Kap, Kidney androgen-regulated protein in Mus musculus [P61110]

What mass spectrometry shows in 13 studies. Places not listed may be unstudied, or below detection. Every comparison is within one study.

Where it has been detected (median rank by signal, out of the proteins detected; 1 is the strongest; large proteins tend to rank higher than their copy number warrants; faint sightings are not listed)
* urine — #29 of 420 (5 studies, 17 to 340)
* kidney — #2300 of 5900 (6 studies, 1600 to 4000)
* kidney tubules — #3300 of 6100 (2 studies, 2500 to 4100)

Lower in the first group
* sepsis-associated acute kidney injury vs sepsis without kidney injury, both 24 h after LPS [kidney of adult male C57BL/6 mice]: 1.8x (n=6)
* 2 weeks of hormone pellet vs before treatment [urine of mice]: 8.6x (n=8)
* 4 weeks of hormone pellet vs before treatment [urine of mice]: 9.5x (n=8)